Sus scrofa ACADS, Short-chain specific acyl-CoA dehydrogenase, mitochondrial

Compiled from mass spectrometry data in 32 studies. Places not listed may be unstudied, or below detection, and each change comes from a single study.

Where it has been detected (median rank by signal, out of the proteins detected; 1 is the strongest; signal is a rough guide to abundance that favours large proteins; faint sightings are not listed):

right ventricle [#220 of 5000 (1 study)]
left ventricle [#220 of 5000 (1 study)]
breast [#150 of 2200 (1 study)]
liver [#220 of 3700 (2 studies, 180 to 260)]
kidney [#230 of 3300 (1 study)]
distal colon [#230 of 3200 (1 study)]
left atrium [#310 of 5200 (1 study)]
right atrium [#340 of 5200 (1 study)]
heart left ventricle [#310 of 2400 (2 studies, 270 to 340)]
granulosa cells [#390 of 3700 (2 studies, 220 to 570)]
proximal colon [#450 of 3500 (1 study)]
skeletal muscle [#350 of 2100 (3 studies, 250 to 1000)]
stomach pylorus [#440 of 3000 (1 study)]
cecum [#490 of 3500 (1 study)]
heart [#460 of 2400 (1 study)]
pancreas [#740 of 6000 (1 study)]
longissimus dorsi muscle [#710 of 5100 (1 study)]
bladder urothelium [#220 of 490 (1 study)]
peripheral blood mononuclear cells [#560 of 2800 (1 study)]
lung [#800 of 4600 (1 study)]
fermented sausage (Sus scrofa with Lactococcus lactis) [#570 of 1900 (1 study)]
anterior pituitary cells [#1100 of 6400 (1 study)]
endometrium [#990 of 5100 (1 study)]
cerebral cortex [#960 of 4600 (1 study)]
caudate nucleus [#1000 of 5100 (1 study)]
lung [#1100 of 4200 (2 studies, 950 to 1200)]
IPEC-J2 cells [#740 of 2000 (1 study)]
liver [#640 of 1500 (1 study)]
glomerulus [#620 of 1400 (1 study)]
IPEC-J2 cells (Sus scrofa with Salmonella enterica) [#800 of 2100 (1 study)]
lung lower lobe [#1000 of 3200 (1 study)]
lung upper lobe [#1000 of 2900 (1 study)]
sperm [#820 of 1800 (1 study)]
ileum [#1200 of 3300 (1 study)]
skeletal muscle (upper arm) [#840 of 1600 (1 study)]
sperm [#880 of 1700 (1 study)]
stomach fundus [#1100 of 2400 (1 study)]
jejunum [#800 of 1300 (1 study)]
jejunum [#1400 of 3500 (1 study)]
duodenum [#1400 of 3500 (1 study)]
artery [#1100 of 2100 (1 study)]
skeletal muscle (thigh) [#1200 of 1700 (1 study)]
airway leukocytes [#1400 of 2400 (1 study)]

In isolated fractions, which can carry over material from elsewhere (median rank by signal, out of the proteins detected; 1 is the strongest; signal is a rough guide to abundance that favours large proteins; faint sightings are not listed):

liver, cytosol [#71 of 1300 (1 study)]
breast, decellularized extracellular matrix [#130 of 1300 (1 study)]
liver, microsomes [#250 of 1600 (1 study)]
liver, microsomes [#510 of 1800 (1 study)]

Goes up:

6 months vs 0 months old, large-body Lijiang pigs [longissimus dorsi muscle of large-body Lijiang pigs]: 1.9× (n=3)

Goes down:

PEDV infection vs uninfected control [jejunum of 7-day-old piglets]: 1.5× (n=7)
Duchenne muscular dystrophy model (DMD exon 52 deletion) vs wild type [skeletal muscle (tibialis cranialis) of 3.5-month-old pigs]: 2.4× (n=3)